NHERF2 Na(+)/H(+) exchange regulatory cofactor NHE-RF, Equus caballus

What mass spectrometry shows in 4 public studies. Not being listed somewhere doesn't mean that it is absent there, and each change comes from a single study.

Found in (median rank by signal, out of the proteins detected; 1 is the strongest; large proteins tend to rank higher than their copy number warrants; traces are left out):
myofibroblasts: #1000 of 3200 (1 study)
right atrium: #1500 of 3000 (1 study)
left atrium: #1500 of 2800 (2 studies, 1400 to 1700)
left ventricle: #1600 of 2700 (1 study)
superficial digital flexor tendon: #2200 of 4600 (1 study)
deep digital flexor tendon: #2100 of 3900 (1 study)
common digital extensor tendon: #2200 of 3800 (1 study)